# hpt, Hypoxanthine-guanine phosphoribosyltransferase in Enterococcus faecalis

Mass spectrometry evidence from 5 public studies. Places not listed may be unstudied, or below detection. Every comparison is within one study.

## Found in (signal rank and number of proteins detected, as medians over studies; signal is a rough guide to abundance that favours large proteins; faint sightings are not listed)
- biofilm (Proteus mirabilis with Enterococcus faecalis); no. 500 of 5000 (1 study)
- cultured cells; no. 320 of 1700 (3 studies, 300 to 360)

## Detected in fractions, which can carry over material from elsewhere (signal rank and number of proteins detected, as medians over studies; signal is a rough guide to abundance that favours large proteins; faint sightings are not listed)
- cultured cells, soluble fraction; no. 190 of 1500 (1 study)